**Macaca mulatta FAM162A – Protein FAM162A**

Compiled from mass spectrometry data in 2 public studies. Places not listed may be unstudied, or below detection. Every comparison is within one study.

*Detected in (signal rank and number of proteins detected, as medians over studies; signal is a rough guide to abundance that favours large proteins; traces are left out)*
• heart: no. 640 of 3300 (1 study)
• liver: no. 1100 of 4900 (1 study)
• skeletal muscle: no. 780 of 2000 (1 study)
• hypothalamus: no. 1400 of 6100 (1 study)
• frontal pole: no. 1400 of 6000 (1 study)
• hippocampus: no. 1500 of 5800 (1 study)
• pituitary gland: no. 1700 of 7200 (1 study)
• adrenal gland: no. 1700 of 7100 (1 study)
• kidney: no. 1600 of 5900 (1 study)
• skin of back: no. 1600 of 5300 (1 study)
• superior temporal gyrus: no. 1800 of 6000 (1 study)
• supramarginal gyrus: no. 1800 of 6200 (1 study)
• ileocecum: no. 1700 of 5300 (1 study)
• primary visual cortex: no. 820 of 1200 (1 study)
• entorhinal cortex: no. 860 of 1300 (1 study)
• cecum: no. 2200 of 6500 (1 study)
• thymus: no. 2400 of 6800 (1 study)
• duodenum: no. 2500 of 5900 (1 study)
• thyroid gland: no. 2600 of 5000 (1 study)
• lung: no. 2900 of 6200 (1 study)
• pancreas: no. 2800 of 5300 (1 study)
• fallopian tube: no. 3200 of 6400 (1 study)
• spleen: no. 3400 of 6400 (1 study)
• aortic arch: no. 3200 of 4800 (1 study)
• stomach: no. 3800 of 6600 (1 study)